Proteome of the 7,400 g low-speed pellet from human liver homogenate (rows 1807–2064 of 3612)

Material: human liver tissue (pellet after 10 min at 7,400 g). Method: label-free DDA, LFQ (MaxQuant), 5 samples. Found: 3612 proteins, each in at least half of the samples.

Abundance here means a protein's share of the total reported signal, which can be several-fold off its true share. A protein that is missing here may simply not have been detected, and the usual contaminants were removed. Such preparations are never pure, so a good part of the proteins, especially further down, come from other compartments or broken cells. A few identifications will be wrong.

gene	protein_id	description	amount (ppm)	seen_in	known_location
CASK	O14936	Peripheral plasma membrane protein CASK	32	5/5	nucleus and cytoplasm
BBOX1	O75936	Gamma-butyrobetaine dioxygenase	32	5/5	cytoplasm
GCHFR	P30047	GTP cyclohydrolase 1 feedback regulatory protein	32	5/5	nucleus and cytoplasm
SEPHS2	Q99611	Selenide, water dikinase 2	32	5/5	
CTBP1	Q13363	C-terminal-binding protein 1	32	5/5	cytoplasm and nucleus
MPDU1	O75352	Mannose-P-dolichol utilization defect 1 protein	32	5/5	membrane
RECQL	P46063	ATP-dependent DNA helicase Q1	32	5/5	nucleus
MIX23	Q4VC31	Protein MIX23	32	5/5	
TMED1	Q13445	Transmembrane emp24 domain-containing protein 1	32	5/5	cell membrane and endoplasmic reticulum
CLEC4M	Q9H2X3	C-type lectin domain family 4 member M	32	5/5	cell membrane and secreted
PLEKHA7	Q6IQ23	Pleckstrin homology domain-containing family A member 7	32	5/5	cell junction and adherens junction
COX20	Q5RI15	Cytochrome c oxidase assembly protein COX20, mitochondrial	32	5/5	mitochondrion
CTSH	P09668	Pro-cathepsin H	32	5/5	lysosome
PIK3R4	Q99570	Phosphoinositide 3-kinase regulatory subunit 4	32	5/5	late endosome and cytoplasmic vesicle
RAD50	Q92878	DNA repair protein RAD50	32	5/5	nucleus and chromosome
CLPB	Q9H078	Mitochondrial disaggregase	32	5/5	mitochondrion
CTSC	P53634	Dipeptidyl peptidase 1	32	5/5	lysosome
RPL39P5/RPL39	Q59GN2	Putative ribosomal protein eL39-like 5	32	5/5	
PSMC3	P17980	26S proteasome regulatory subunit 6A	32	5/5	cytoplasm and nucleus
NDUFV3	P56181	NADH dehydrogenase [ubiquinone] flavoprotein 3, mitochondrial	32	5/5	mitochondrion
PSMB5	P28074	Proteasome subunit beta type-5	32	5/5	cytoplasm and nucleus
MARCKS	P29966	Myristoylated alanine-rich C-kinase substrate	31	5/5	cell membrane and cytoplasm
RAI14	Q9P0K7	Ankycorbin	31	5/5	cytoplasm and cytoskeleton
RCC1	P18754	Regulator of chromosome condensation	31	5/5	nucleus and chromosome
DCUN1D1	Q96GG9	DCN1-like protein 1	31	5/5	nucleus and cytoplasm
SARS2	Q9NP81	Serine--tRNA ligase, mitochondrial	31	5/5	mitochondrion
DSTN	P60981	Destrin	31	5/5	
NUDT5	Q9UKK9	ADP-sugar pyrophosphatase	31	5/5	nucleus
CHTOP	Q9Y3Y2	Chromatin target of PRMT1 protein	31	5/5	nucleus and nucleolus
NUP155	O75694	Nuclear pore complex protein Nup155	31	5/5	nucleus and nuclear pore complex
TOMM7	Q9P0U1	Mitochondrial import receptor subunit TOM7 homolog	31	5/5	mitochondrion
ARGLU1	Q9NWB6	Arginine and glutamate-rich protein 1	31	5/5	nucleus and chromosome
ACP1	P24666	Low molecular weight phosphotyrosine protein phosphatase	31	5/5	cytoplasm
SCO2	O43819	Protein SCO2 homolog, mitochondrial	31	5/5	mitochondrion
PNPLA6	Q8IY17	Patatin-like phospholipase domain-containing protein 6	31	5/5	endoplasmic reticulum
MYO7A	Q13402	Unconventional myosin-VIIa	31	5/5	cytoplasm and cell cortex
KCTD12	Q96CX2	BTB/POZ domain-containing protein KCTD12	31	5/5	presynaptic cell membrane and postsynaptic cell membrane
NBAS	A2RRP1	NBAS subunit of NRZ tethering complex	31	5/5	cytoplasm and endoplasmic reticulum
CAST	P20810	Calpastatin	31	5/5	
ORM2	P19652	Alpha-1-acid glycoprotein 2	31	5/5	secreted
GALNT2	Q10471	Polypeptide N-acetylgalactosaminyltransferase 2	31	5/5	Golgi and secreted
TMEM258	P61165	Dolichyl-diphosphooligosaccharide--protein glycosyltransferase subunit TMEM258	31	5/5	membrane and endoplasmic reticulum
BAG6	P46379	Large proline-rich protein BAG6	31	5/5	cytoplasm and cytosol
MSMO1	Q15800	Methylsterol monooxygenase 1	31	5/5	endoplasmic reticulum
CUTA	O60888	Protein CutA	31	5/5	
DUSP23	Q9BVJ7	Dual specificity protein phosphatase 23	31	5/5	cytoplasm and cytosol
ALDH16A1	Q8IZ83	Aldehyde dehydrogenase family 16 member A1	30	5/5	
MT-CYB	P00156	Cytochrome b	30	5/5	mitochondrion
RAB5B	P61020	Ras-related protein Rab-5B	30	5/5	cell membrane and early endosome membrane
CPSF1	Q10570	Cleavage and polyadenylation specificity factor subunit 1	30	5/5	nucleus and nucleoplasm
MIPEP	Q99797	Mitochondrial intermediate peptidase	30	5/5	mitochondrion
HACD2	Q6Y1H2	Very-long-chain (3R)-3-hydroxyacyl-CoA dehydratase 2	30	5/5	endoplasmic reticulum
FARSA	Q9Y285	Phenylalanine--tRNA ligase alpha subunit	30	5/5	cytoplasm
ICAM1	P05362	Intercellular adhesion molecule 1	30	5/5	membrane
NUP160	Q12769	Nuclear pore complex protein Nup160	30	5/5	nucleus and nuclear pore complex
PSMD14	O00487	26S proteasome non-ATPase regulatory subunit 14	30	5/5	
TRMT10C	Q7L0Y3	tRNA methyltransferase 10 homolog C	30	5/5	mitochondrion
CAB39	Q9Y376	Calcium-binding protein 39	30	5/5	cytoplasm
HMOX1	P09601	Heme oxygenase 1	30	5/5	endoplasmic reticulum
COL5A2	P05997	Collagen alpha-2(V) chain	30	5/5	secreted and extracellular space
PI4KA	P42356	Phosphatidylinositol 4-kinase alpha	30	5/5	cytoplasm and cell membrane
BCAP29	Q9UHQ4	B-cell receptor-associated protein 29	30	5/5	endoplasmic reticulum
PLPBP	O94903	Pyridoxal phosphate homeostasis protein	30	5/5	
ZC3HAV1	Q7Z2W4	Zinc finger CCCH-type antiviral protein 1	30	5/5	cytoplasm and nucleus
RRAS2	P62070	Ras-related protein R-Ras2	30	5/5	cell membrane and Golgi
MARS2	Q96GW9	Methionine--tRNA ligase, mitochondrial	30	5/5	mitochondrion
SF1	Q15637	Splicing factor 1	29	5/5	nucleus
TIMMDC1	Q9NPL8	Complex I assembly factor TIMMDC1, mitochondrial	29	5/5	mitochondrion
SNRPC	P09234	U1 small nuclear ribonucleoprotein C	29	3/5	nucleus
NECTIN2	Q92692	Nectin-2	29	5/5	cell membrane
DDX6	P26196	Probable ATP-dependent RNA helicase DDX6	29	5/5	cytoplasm and p-body
RBM10	P98175	RNA-binding protein 10	29	5/5	nucleus
LIMS1	P48059	LIM and senescent cell antigen-like-containing domain protein 1	29	5/5	cell junction and focal adhesion
DNAJC3	Q13217	DnaJ homolog subfamily C member 3	29	5/5	endoplasmic reticulum
EPB42	P16452	Protein 4.2	29	5/5	cell membrane and cytoplasm
RALB	P11234	Ras-related protein Ral-B	29	5/5	cell membrane and midbody
PPP2CB	P62714	Serine/threonine-protein phosphatase 2A catalytic subunit beta isoform	29	5/5	cytoplasm and nucleus
SLC35F6	Q8N357	Solute carrier family 35 member F6	29	5/5	mitochondrion and lysosome
BASP1	P80723	Brain acid soluble protein 1	29	5/5	cell membrane and cell projection
DENR	O43583	Density-regulated protein	29	5/5	cytoplasm
SPATS2L	Q9NUQ6	SPATS2-like protein	29	5/5	cytoplasm and nucleus
LEMD2	Q8NC56	LEM domain-containing protein 2	29	5/5	nucleus and cytoplasm
FUS	P35637	RNA-binding protein FUS	29	5/5	nucleus
DDX10	Q13206	Probable ATP-dependent RNA helicase DDX10	29	3/5	cytoplasm and nucleus
MVD	P53602	Diphosphomevalonate decarboxylase	29	5/5	cytoplasm
RHOT2	Q8IXI1	Mitochondrial Rho GTPase 2	29	5/5	mitochondrion
THYN1	Q9P016	Thymocyte nuclear protein 1	29	5/5	nucleus
EIF3H	O15372	Eukaryotic translation initiation factor 3 subunit H	28	5/5	cytoplasm
PLXNB2	O15031	Plexin-B2	28	5/5	cell membrane
KPNA3	O00505	Importin subunit alpha-4	28	5/5	cytoplasm and nucleus
PNKD	Q8N490	Probable thioesterase PNKD	28	5/5	cell membrane and mitochondrion
MTREX	P42285	Exosome RNA helicase MTR4	28	5/5	nucleus and nucleoplasm
PUF60	Q9UHX1	Poly(U)-binding-splicing factor PUF60	28	5/5	nucleus
NMNAT1	Q9HAN9	Nicotinamide/nicotinic acid mononucleotide adenylyltransferase 1	28	4/5	nucleus
MYO1E	Q12965	Unconventional myosin-Ie	28	5/5	cytoplasm and cytoskeleton
HMGB3	O15347	High mobility group protein B3	28	5/5	nucleus and chromosome
RBM25	P49756	RNA-binding protein 25	28	5/5	nucleus and cytoplasm
DSG2	Q14126	Desmoglein-2	28	5/5	cell membrane and cell junction
MAPRE1	Q15691	Microtubule-associated protein RP/EB family member 1	28	5/5	cytoplasm and cytoskeleton
GALM	Q96C23	Galactose mutarotase	28	5/5	cytoplasm
LUC7L3	O95232	Luc7-like protein 3	28	5/5	nucleus
MAL2	Q969L2	Protein MAL2	28	5/5	cell membrane and apical cell membrane
RNPS1	Q15287	RNA-binding protein with serine-rich domain 1	28	5/5	nucleus and cytoplasm
MECR	Q9BV79	Enoyl-[acyl-carrier-protein] reductase, mitochondrial	28	5/5	mitochondrion and cytoplasm
SNRPF	P62306	Small nuclear ribonucleoprotein F	28	4/5	cytoplasm and cytosol
PSMD5	Q16401	26S proteasome non-ATPase regulatory subunit 5	28	5/5	
NDUFAF2	Q8N183	NADH dehydrogenase [ubiquinone] 1 alpha subcomplex assembly factor 2	28	5/5	mitochondrion
TLCD4	Q96MV1	TLC domain-containing protein 4	28	5/5	membrane
CD82	P27701	CD82 antigen	27	5/5	cell membrane and cytoplasmic vesicle
HPN	P05981	Serine protease hepsin	27	5/5	cell membrane and apical cell membrane
RAP2B	P61225	Ras-related protein Rap-2b	27	5/5	recycling endosome membrane
RBBP4	Q09028	Histone-binding protein RBBP4	27	5/5	nucleus and chromosome
AMDHD1	Q96NU7	Probable imidazolonepropionase	27	5/5	
MRPL46	Q9H2W6	Large ribosomal subunit protein mL46	27	5/5	mitochondrion
MAPRE2	Q15555	Microtubule-associated protein RP/EB family member 2	27	5/5	cytoplasm and cytoskeleton
ALG5	Q9Y673	Dolichyl-phosphate beta-glucosyltransferase	27	5/5	endoplasmic reticulum
CUL1	Q13616	Cullin-1	27	5/5	
CTSL	P07711	Procathepsin L	27	5/5	lysosome and apical cell membrane
PLIN4	Q96Q06	Perilipin-4	27	5/5	cell membrane and cytoplasm
NUP98	P52948	Nuclear pore complex protein Nup98-Nup96	27	5/5	nucleus and nuclear pore complex
ELMOD2	Q8IZ81	ELMO domain-containing protein 2	27	5/5	
FAM98A	Q8NCA5	Protein FAM98A	27	5/5	
PKP4	Q99569	Plakophilin-4	27	5/5	cell junction and desmosome
MED4	Q9NPJ6	Mediator of RNA polymerase II transcription subunit 4	27	4/5	nucleus
SRSF9	Q13242	Serine/arginine-rich splicing factor 9	27	5/5	nucleus
SPATA20	Q8TB22	Spermatogenesis-associated protein 20	27	5/5	secreted
AARS2	Q5JTZ9	Alanine--tRNA ligase, mitochondrial	27	5/5	mitochondrion
SKP1	P63208	S-phase kinase-associated protein 1	27	5/5	
CNN3	Q15417	Calponin-3	27	5/5	
PRPF6	O94906	Pre-mRNA-processing factor 6	27	5/5	nucleus and nucleoplasm
GPNMB	Q14956	Transmembrane glycoprotein NMB	27	5/5	cell membrane and melanosome membrane
ARFGEF2	Q9Y6D5	Brefeldin A-inhibited guanine nucleotide-exchange protein 2	27	5/5	cytoplasm and membrane
CHCHD6	Q9BRQ6	MICOS complex subunit MIC25	27	5/5	mitochondrion
ABLIM3	O94929	Actin-binding LIM protein 3	27	5/5	cytoplasm
DTX3L	Q8TDB6	E3 ubiquitin-protein ligase DTX3L	27	5/5	cytoplasm and nucleus
SHPK	Q9UHJ6	Sedoheptulokinase	27	5/5	cytoplasm
EIF3M	Q7L2H7	Eukaryotic translation initiation factor 3 subunit M	27	5/5	cytoplasm
F11R	Q9Y624	Junctional adhesion molecule A	27	5/5	cell junction and tight junction
SEC23B	Q15437	Protein transport protein Sec23B	27	5/5	cytoplasmic vesicle and copii-coated vesicle membrane
MARCHF5	Q9NX47	E3 ubiquitin-protein ligase MARCHF5	27	5/5	mitochondrion and endoplasmic reticulum
FKBP8	Q14318	Peptidyl-prolyl cis-trans isomerase FKBP8	27	5/5	mitochondrion
ARF5	P84085	ADP-ribosylation factor 5	27	5/5	Golgi and cytoplasm
ANGPTL6	Q8NI99	Angiopoietin-related protein 6	27	5/5	secreted
BDH2	Q9BUT1	Dehydrogenase/reductase SDR family member 6	27	5/5	cytoplasm
CIRBP	Q14011	Cold-inducible RNA-binding protein	26	5/5	nucleus and nucleoplasm
LIMA1	Q9UHB6	LIM domain and actin-binding protein 1	26	5/5	cytoplasm and cell junction
OXA1L	Q15070	Mitochondrial inner membrane protein OXA1L	26	5/5	mitochondrion
UFM1	P61960	Ubiquitin-fold modifier 1	26	5/5	nucleus and cytoplasm
MAVS	Q7Z434	Mitochondrial antiviral-signaling protein	26	5/5	mitochondrion and peroxisome
F9	P00740	Coagulation factor IX	26	5/5	secreted
USP9X	Q93008	Ubiquitin carboxyl-terminal hydrolase 9X	26	5/5	cytoplasm and cytosol
PTDSS1	P48651	Phosphatidylserine synthase 1	26	5/5	endoplasmic reticulum
WNK3	Q9BYP7	Serine/threonine-protein kinase WNK3	26	4/5	cytoplasm
COLGALT1	Q8NBJ5	Procollagen galactosyltransferase 1	26	5/5	endoplasmic reticulum
TMED4	Q7Z7H5	Transmembrane emp24 domain-containing protein 4	26	5/5	endoplasmic reticulum
SNX3	O60493	Sorting nexin-3	26	5/5	early endosome and cytoplasmic vesicle
GLOD4	Q9HC38	Glyoxalase domain-containing protein 4	26	5/5	mitochondrion
SRSF5	Q13243	Serine/arginine-rich splicing factor 5	26	5/5	nucleus
CSK	P41240	Tyrosine-protein kinase CSK	26	5/5	cytoplasm and cell membrane
TMEM135	Q86UB9	Transmembrane protein 135	26	5/5	mitochondrion and peroxisome
FCGR2B	P31994	Low affinity immunoglobulin gamma Fc region receptor II-b	26	5/5	cell membrane
PEX3	P56589	Peroxisomal biogenesis factor 3	26	5/5	peroxisome
FBLN1	P23142	Fibulin-1	26	5/5	secreted and extracellular space
SNX6	Q9UNH7	Sorting nexin-6	26	5/5	early endosome and early endosome membrane
HMGCS1	Q01581	Hydroxymethylglutaryl-CoA synthase, cytoplasmic	26	5/5	cytoplasm
NUBPL	Q8TB37	Iron-sulfur cluster transfer protein NUBPL	26	5/5	mitochondrion
ERCC2	P18074	General transcription and DNA repair factor IIH helicase subunit XPD	26	3/5	nucleus and cytoplasm
UTRN	P46939	Utrophin	26	5/5	postsynaptic cell membrane and cytoplasm
PCYT2	Q99447	Ethanolamine-phosphate cytidylyltransferase	26	5/5	
HAX1	O00165	HCLS1-associated protein X-1	26	5/5	mitochondrion and endoplasmic reticulum
EPB41L2	O43491	Band 4.1-like protein 2	26	5/5	cytoplasm and cytoskeleton
VPS25	Q9BRG1	Vacuolar protein-sorting-associated protein 25	26	5/5	cytoplasm and endosome membrane
CUL4A	Q13619	Cullin-4A	26	5/5	
MAP2K1	Q02750	Dual specificity mitogen-activated protein kinase kinase 1	26	5/5	cytoplasm and cytoskeleton
ACSL3	O95573	Fatty acid CoA ligase Acsl3	26	5/5	mitochondrion and peroxisome
AP3D1	O14617	AP-3 complex subunit delta-1	26	5/5	cytoplasm and Golgi
TOMM5	Q8N4H5	Mitochondrial import receptor subunit TOM5 homolog	26	5/5	mitochondrion
SNRNP40	Q96DI7	U5 small nuclear ribonucleoprotein 40 kDa protein	26	5/5	nucleus
DPM3	Q9P2X0	Dolichol-phosphate mannosyltransferase subunit 3	25	5/5	endoplasmic reticulum
RAB13	P51153	Ras-related protein Rab-13	25	5/5	cell membrane and cytoplasmic vesicle membrane
TOMM6	Q96B49	Mitochondrial import receptor subunit TOM6 homolog	25	5/5	mitochondrion
TPD52L2	O43399	Tumor protein D54	25	5/5	
PEX16	Q9Y5Y5	Peroxisomal membrane protein PEX16	25	5/5	peroxisome
AK1	P00568	Adenylate kinase isoenzyme 1	25	5/5	cytoplasm
OLA1	Q9NTK5	Obg-like ATPase 1	25	5/5	cytoplasm and nucleus
EGFR	P00533	Epidermal growth factor receptor	25	5/5	cell membrane and endoplasmic reticulum
ARHGAP1	Q07960	Rho GTPase-activating protein 1	25	5/5	cytoplasm
PSMB8	P28062	Proteasome subunit beta type-8	25	5/5	cytoplasm and nucleus
DLG1	Q12959	Disks large homolog 1	25	5/5	cell membrane and basolateral cell membrane
GNPAT	O15228	Dihydroxyacetone phosphate acyltransferase	25	5/5	peroxisome
DCTN1	Q14203	Dynactin subunit 1	25	5/5	cytoplasm and cytoskeleton
MRPL39	Q9NYK5	Large ribosomal subunit protein mL39	25	5/5	mitochondrion
HSD17B7	P56937	3-keto-steroid reductase/17-beta-hydroxysteroid dehydrogenase 7	25	5/5	endoplasmic reticulum
HMGA1	P17096	High mobility group protein HMG-I/HMG-Y	25	5/5	nucleus and chromosome
VKORC1	Q9BQB6	Vitamin K epoxide reductase complex subunit 1	25	5/5	endoplasmic reticulum
RHOG	P84095	Rho-related GTP-binding protein RhoG	25	5/5	cell membrane
PSMB10	P40306	Proteasome subunit beta type-10	25	5/5	cytoplasm and nucleus
SDS	P20132	L-serine dehydratase/L-threonine deaminase	25	5/5	cytoplasm
NAGK	Q9UJ70	N-acetyl-D-glucosamine kinase	25	5/5	
ACAD8	Q9UKU7	Isobutyryl-CoA dehydrogenase, mitochondrial	25	5/5	mitochondrion
SEC16A	O15027	Protein transport protein Sec16A	25	5/5	endoplasmic reticulum and Golgi
C1S	P09871	Complement C1s subcomponent	25	5/5	secreted and cell surface
HSD3B7	Q9H2F3	3 beta-hydroxysteroid dehydrogenase type 7	25	5/5	endoplasmic reticulum
SRD5A2	P31213	3-oxo-5-alpha-steroid 4-dehydrogenase 2	25	5/5	microsome membrane and endoplasmic reticulum
ODR4	Q5SWX8	Protein odr-4 homolog	25	5/5	membrane
DAG1	Q14118	Dystroglycan 1	25	5/5	secreted and extracellular space
IGSF8	Q969P0	Immunoglobulin superfamily member 8	25	5/5	cell membrane
LANCL1	O43813	Glutathione S-transferase LANCL1	25	5/5	cytoplasm and cell membrane
SERP1/SERP2	Q9Y6X1	Stress-associated endoplasmic reticulum protein 1	25	3/5	membrane and endoplasmic reticulum
ZMPSTE24	O75844	CAAX prenyl protease 1 homolog	25	5/5	endoplasmic reticulum and nucleus
SLC66A2	Q8N2U9	Solute carrier family 66 member 2	25	5/5	membrane
SMU1	Q2TAY7	WD40 repeat-containing protein SMU1	25	5/5	cytoplasm and nucleus
FAM136A	Q96C01	Protein FAM136A	24	5/5	
DDX18	Q9NVP1	ATP-dependent RNA helicase DDX18	24	5/5	nucleus and nucleolus
CXADR	P78310	Coxsackievirus and adenovirus receptor	24	5/5	cell membrane and basolateral cell membrane
SEC14L4	Q9UDX3	SEC14-like protein 4	24	5/5	
LPIN2	Q92539	Phosphatidate phosphatase LPIN2	24	4/5	nucleus and cytoplasm
DHODH	Q02127	Dihydroorotate dehydrogenase (quinone), mitochondrial	24	5/5	mitochondrion
PCMT1	P22061	Protein-L-isoaspartate(D-aspartate) O-methyltransferase	24	5/5	cytoplasm and cytosol
CDIPT	O14735	CDP-diacylglycerol--inositol 3-phosphatidyltransferase	24	5/5	endoplasmic reticulum and cell membrane
DNAJC8	O75937	DnaJ homolog subfamily C member 8	24	5/5	nucleus
BAG2	O95816	BAG family molecular chaperone regulator 2	24	5/5	
PDXDC1	Q6P996	Pyridoxal-dependent decarboxylase domain-containing protein 1	24	5/5	
HARS1	P12081	Histidine--tRNA ligase, cytoplasmic	24	5/5	cytoplasm
CMYA5	Q8N3K9	Cardiomyopathy-associated protein 5	24	5/5	nucleus and sarcoplasmic reticulum
IGFALS	P35858	Insulin-like growth factor-binding protein complex acid labile subunit	24	5/5	secreted and extracellular space
MSH2	P43246	DNA mismatch repair protein Msh2	24	5/5	nucleus and chromosome
CYP4F12	Q9HCS2	Cytochrome P450 4F12	24	5/5	endoplasmic reticulum and microsome membrane
BTF3L4	Q96K17	Transcription factor BTF3 homolog 4	24	5/5	
MCAT	Q8IVS2	Malonyl-CoA-acyl carrier protein transacylase, mitochondrial	24	5/5	mitochondrion
EFHD2	Q96C19	EF-hand domain-containing protein D2	24	5/5	membrane raft
ADAM10	O14672	Disintegrin and metalloproteinase domain-containing protein 10	24	5/5	cell membrane and Golgi
LAD1	O00515	Ladinin-1	24	5/5	secreted and extracellular space
NT5E	P21589	5'-nucleotidase	24	5/5	cell membrane
MRPS34	P82930	Small ribosomal subunit protein mS34	24	5/5	mitochondrion
MRPL44	Q9H9J2	Large ribosomal subunit protein mL44	24	5/5	mitochondrion
MME	P08473	Neprilysin	24	5/5	cell membrane
MAP1S	Q66K74	Microtubule-associated protein 1S	24	5/5	nucleus and cytoplasm
PIN4	Q9Y237	Peptidyl-prolyl cis-trans isomerase NIMA-interacting 4	24	5/5	nucleus and nucleolus
PTCD3	Q96EY7	Small ribosomal subunit protein mS39	23	5/5	mitochondrion
TMEM70	Q9BUB7	Transmembrane protein 70, mitochondrial	23	5/5	mitochondrion
BCAM	P50895	Basal cell adhesion molecule	23	5/5	cell membrane
MRPL19	P49406	Large ribosomal subunit protein bL19m	23	5/5	mitochondrion
PRRC1	Q96M27	Protein PRRC1	23	5/5	Golgi and cytoplasm
SLC35D1	Q9NTN3	Nucleotide sugar transporter SLC35D1	23	5/5	endoplasmic reticulum
RAB21	Q9UL25	Ras-related protein Rab-21	23	5/5	endoplasmic reticulum and Golgi
EIF3D	O15371	Eukaryotic translation initiation factor 3 subunit D	23	5/5	cytoplasm
CPPED1	Q9BRF8	Serine/threonine-protein phosphatase CPPED1	23	5/5	cytoplasm
SPCS1	Q9Y6A9	Signal peptidase complex subunit 1	23	5/5	endoplasmic reticulum
SUPV3L1	Q8IYB8	ATP-dependent RNA helicase SUPV3L1, mitochondrial	23	5/5	nucleus and mitochondrion
SEC62	Q99442	Translocation protein SEC62	23	5/5	endoplasmic reticulum
ITCH	Q96J02	E3 ubiquitin-protein ligase Itchy homolog	23	5/5	cell membrane and cytoplasm
FUNDC2	Q9BWH2	FUN14 domain-containing protein 2	23	5/5	mitochondrion and nucleus
MRPL1	Q9BYD6	Large ribosomal subunit protein uL1m	23	5/5	mitochondrion
TUBB8/TUBB8B	Q3ZCM7	Tubulin beta-8 chain	23	4/5	cytoplasm and cytoskeleton
UBTF	P17480	Nucleolar transcription factor 1	23	5/5	nucleus and nucleolus
KRAS	P01116	GTPase KRas	23	5/5	cell membrane and endomembrane system
STX4	Q12846	Syntaxin-4	23	5/5	cell membrane and cell projection